**Disco-interacting protein 2 homolog A (Dip2a) in Mus musculus**

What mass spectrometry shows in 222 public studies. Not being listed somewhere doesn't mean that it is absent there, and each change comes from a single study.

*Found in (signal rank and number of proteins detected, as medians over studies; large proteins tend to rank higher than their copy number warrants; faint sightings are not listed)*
thalamus; no. 810 of 8800 (1 study)
nucleus accumbens; no. 740 of 5400 (1 study)
NSC-34 cells; no. 870 of 6300 (1 study)
primary neurons; no. 1300 of 9200 (1 study)
cortical astrocytes; no. 1300 of 6500 (1 study)
gonadal white adipocytes; no. 1400 of 7600 (1 study)
midbrain; no. 1500 of 5100 (1 study)
brainstem; no. 1500 of 5000 (2 studies, 930 to 2000)
ventral tegmental area; no. 1300 of 3200 (1 study)
kidney glomerulus; no. 2300 of 8800 (1 study)
hypothalamus; no. 2000 of 6300 (5 studies, 990 to 2600)
hippocampal neurons; no. 2200 of 7300 (2 studies, 2100 to 2400)
N9 microglia; no. 2100 of 6300 (1 study)
forebrain; no. 2400 of 7600 (1 study)
brain; no. 2100 of 5800 (33 studies, middle half 1500 to 2500)
cerebellum; no. 2200 of 6000 (7 studies, 890 to 3400)
glomeruli; no. 2800 of 9700 (1 study)
hippocampus; no. 2000 of 4800 (29 studies, middle half 1700 to 2500)
Hepa 1-6 cells; no. 2600 of 7800 (1 study)
corpus callosum; no. 2200 of 5100 (2 studies, 2000 to 2400)
cortical neurons; no. 2400 of 5900 (4 studies, 1300 to 3000)
cancer-associated fibroblasts; no. 2300 of 5500 (1 study)
spinal cord; no. 1900 of 3400 (4 studies, 1100 to 2000)
cerebral cortex; no. 2500 of 5600 (12 studies, middle half 1700 to 2800)
bEnd.3 cells; no. 2500 of 5300 (2 studies, 2100 to 2800)
astrocytes; no. 2900 of 6800 (2 studies, 2200 to 3500)
dorsal root ganglion; no. 3300 of 8800 (2 studies, 3000 to 3600)
colon; no. 3300 of 8800 (3 studies, 1500 to 4200)
lung tumor; no. 2700 of 5500 (1 study)
prefrontal cortex; no. 2700 of 5600 (4 studies, 1500 to 3000)
striatum; no. 2700 of 5700 (7 studies, 1600 to 3200)
lung fibroblasts; no. 3100 of 7100 (1 study)
liver; no. 3000 of 6500 (11 studies, middle half 2100 to 4400)
forebrain excitatory neurons; no. 2500 of 4700 (1 study)
mesangial cells; no. 2200 of 3500 (1 study)
heart; no. 2500 of 4700 (2 studies, 1700 to 3400)
small intestine; no. 2900 of 6000 (2 studies, 2800 to 2900)
glomerular endothelial cells; no. 2400 of 4000 (1 study)
thoracic aorta; no. 3300 of 7900 (1 study)
subcutaneous adipose tissue; no. 3500 of 8700 (1 study)
bone marrow-derived macrophages; no. 3000 of 6400 (4 studies, 2400 to 4000)
left ventricle; no. 2700 of 5000 (2 studies, 2300 to 3100)
colon epithelial cells; no. 3100 of 6800 (3 studies, 3000 to 3300)
RAW264.7 cells; no. 2700 of 4900 (1 study)
hippocampal CA pyramidal cell layer; no. 2400 of 3800 (1 study)
embryonic fibroblasts; no. 3300 of 6800 (13 studies, middle half 2900 to 3900)
visceral adipose tissue; no. 3800 of 8700 (1 study)
frontal cortex; no. 3000 of 5400 (2 studies, 2500 to 3500)
lung adenocarcinoma cells; no. 3100 of 5500 (1 study)
distal colon; no. 3200 of 6000 (1 study)
neuroblastoma tumor; no. 3800 of 8200 (2 studies, 3400 to 4300)
brown adipose tissue; no. 3300 of 6100 (3 studies, 2600 to 3700)
cortico-hippocampal neurons; no. 2600 of 3800 (1 study)
sciatic nerve; no. 3500 of 6700 (2 studies, 3400 to 3600)
tenocytes; no. 3400 of 6200 (1 study)
intestinal epithelial cells; no. 3700 of 7300 (1 study)
glomerulus; no. 2800 of 4000 (1 study)
cortex; no. 2800 of 4200 (1 study)
large intestine; no. 3800 of 7300 (1 study)
dentate gyrus; no. 3100 of 4700 (1 study)
stomach; no. 3900 of 7400 (2 studies, 3800 to 4000)
retina; no. 3900 of 7300 (3 studies, 1700 to 4500)
lung; no. 4100 of 7900 (7 studies, 2500 to 5700)
testis; no. 4600 of 9600 (2 studies, 3900 to 5200)
proximal colon; no. 3600 of 5900 (1 study)
muscle stem cells; no. 3600 of 5900 (2 studies, 2700 to 4500)
fibroblasts; no. 4200 of 7900 (1 study)
NIH-3T3 cells; no. 3800 of 6200 (2 studies)
ileum; no. 3900 of 6100 (1 study)
spermatocytes; no. 4200 of 7000 (1 study)
kidney tubules; no. 4100 of 6600 (1 study)
adipose tissue; no. 4100 of 6500 (1 study)
kidney; no. 3900 of 6000 (7 studies, 2000 to 4700)
IMG microglial cells; no. 4500 of 7700 (2 studies, 4200 to 4800)
C2C12 cells; no. 4400 of 7200 (1 study)
pancreatic islets; no. 4800 of 8500 (2 studies, 4300 to 5400)
brain endothelial cells; no. 4500 of 7200 (1 study)
MutuDC cells; no. 4300 of 6400 (1 study)
spinal cord macrophages; no. 5000 of 8400 (1 study)
intestine; no. 5000 of 8000 (1 study)
microglia; no. 4600 of 6700 (2 studies, 4100 to 5100)
pancreatic cancer cells; no. 4800 of 7100 (1 study)
jejunum; no. 5000 of 7600 (2 studies, 3200 to 6800)
hepatoma cells; no. 6000 of 8600 (1 study)

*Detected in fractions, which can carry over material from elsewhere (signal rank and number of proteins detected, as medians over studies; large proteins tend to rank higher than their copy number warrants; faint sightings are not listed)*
brain endothelial cells, extracellular vesicles; no. 76 of 4900 (1 study)
dermal microvascular endothelial cells, extracellular vesicles; no. 95 of 3300 (1 study)
brain, membranes; no. 620 of 4300 (2 studies, 530 to 710)
T-cell blasts, T-cell immunological synaptosomes; no. 790 of 3300 (1 study)
lung, extracellular vesicles; no. 770 of 2600 (1 study)
cerebral cortex, synaptoneurosomes; no. 1500 of 8600 (1 study)
striatum, synaptosomes; no. 1600 of 7800 (1 study)
cerebral cortex, synaptosomes; no. 1900 of 8100 (1 study)
cerebral cortex, cytosol; no. 2200 of 8200 (1 study)
hippocampus, cytosol; no. 2200 of 7800 (1 study)
hippocampus, synaptosomes; no. 2300 of 8100 (1 study)

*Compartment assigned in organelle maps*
plasma membrane; E14TG2a cells

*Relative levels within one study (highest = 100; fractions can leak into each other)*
brain 100, kidney 37, liver 35
brain 100, liver 45, kidney 44
brain 100, small intestine 83, stomach 51, large intestine 49, down to kidney 28
dorsal spinal cord 100, dorsal root ganglion 44, sciatic nerve 31, paw skin 25
fractions of neural stem cells: cytosol 100, whole 78, nucleus 40
fractions of 4T1 cells: small extracellular vesicles 100, motile vesicles 38, large extracellular vesicles 26, blebbisomes 15, down to 2800 g pellet 13

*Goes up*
Compound 27 Elovl1 inhibitor (5 days) vs vehicle — cytoplasmic fraction of bone marrow cells from INR leukemic mice co-cultured with bone marrow endothelial cells — 1.7× (n=3)
Compound 27 Elovl1 inhibitor (7 days) vs vehicle — membrane fraction of bone marrow cells from INR leukemic mice co-cultured with bone marrow endothelial cells — 1.9× (n=3)
Dot1l knockout vs wild type — mouse CD8 T cells activated and expanded in culture for 8 days — 1.5× (n=4)
72 h vs 0 h — mouse embryonic stem cell-derived gastruloids — quantified only in 72 h (n=3)
ethanol vs untreated, in Bbs4 knockout cells — mouse kidney medullary (KM) cells — quantified only in Bbs4 KO EtOH (n=3)
IgE and IL-4 vs untreated — cultured primary mouse mast cells — 1.8× (n=4)
IgE and IL-33 vs untreated — cultured primary mouse mast cells — 1.6× (n=4)

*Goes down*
wild-type C. rodentium-attached cells (6 dpi) vs uninfected — EpCAM+ colonic epithelial cells sorted from distal colon of C57BL/6 mice — 2.1× (n=3)
CRM12 C. rodentium-attached cells (6 dpi) vs uninfected — EpCAM+ colonic epithelial cells sorted from distal colon of C57BL/6 mice — 1.9× (n=3)
CYLD-deficient vs wild-type, day 4 of reprogramming — mouse embryonic fibroblasts and early iPSC colonies during reprogramming with Yamanaka factors — 2.7× (n=3)
day 3 vs day 0 of reprogramming, wild-type — mouse embryonic fibroblasts and early iPSC colonies during reprogramming with Yamanaka factors — 4.9× (n=3)
day 3 vs day 0 of reprogramming, CYLD-deficient — mouse embryonic fibroblasts and early iPSC colonies during reprogramming with Yamanaka factors — 2.3× (n=3)
6-AN/Cys@ZIF-8 (24 h) vs untreated — mouse Hepa1-6 hepatoma cells — 1.5× (n=4)
transfected Kdo2-lipid A (1 ng/mL, 24 h) vs untreated — immortalized bone-marrow-derived macrophages from mice — 3.3× (n=3)
Foxn1 overexpression vs GFP control, both in normoxia — cultured mouse keratinocytes co-cultured with dermal fibroblasts — 1.6×
4 weeks vs 1 week of age — kidney of C57BL/6J mice — 1.5× (n=10)
early pachytene vs zygotene spermatocytes — sorted male germ cells from mouse testis — 1.7× (n=3)

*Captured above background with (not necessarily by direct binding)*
Myc-BirA*-TRIM9 deltaRING pull-down vs Myc-BirA* alone — streptavidin pull-downs of biotinylated proteins from cultured mouse embryonic cortical neurons — 2.6× (n=2)
Myc-BirA*-TRIM67 deltaRING pull-down vs Myc-BirA* alone — streptavidin pull-downs of biotinylated proteins from cultured mouse embryonic cortical neurons — 2.6× (n=2)

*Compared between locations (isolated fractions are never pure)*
MoVes vs small EVs — extracellular vesicles from mouse 4T1 breast cancer cells — 2.2× lower (n=3)
brain capillary fraction vs whole brain lysate — Mus musculus — 1.8× lower (n=4)
isolated brain endothelial cells vs full brain tissue — Mus musculus — 4.1× lower (n=4)
dorsal spinal cord vs dorsal root ganglia — Mus musculus — 2.3× higher (n=6)
kidney vs brain — Mus musculus — 2.7× lower (n=2)
kidney vs brain — Mus musculus — 2.3× lower (n=2)
liver vs brain — Mus musculus — 2.8× lower (n=2)
liver vs brain — Mus musculus — 2.3× lower (n=2)
lung vs liver, ZT7 — Mus musculus nuclear extract — 2.7× higher (n=3)
nucleus vs whole cell input — mouse neural stem cells — 1.9× lower (n=4)
nucleus vs cytosol — mouse neural stem cells — 2.5× lower (n=4)
TIS vs parental cell lysate — Mus musculus T-cell blasts — 16× higher (n=3)
exosomes vs parental cell lysate — Mus musculus T-cell blasts — 5.3× higher (n=3)
TIS vs parental cell lysate — Mus musculus T-cell blasts — 32× higher (n=3)
exosomes vs parental cell lysate — Mus musculus T-cell blasts — 4.6× higher (n=3)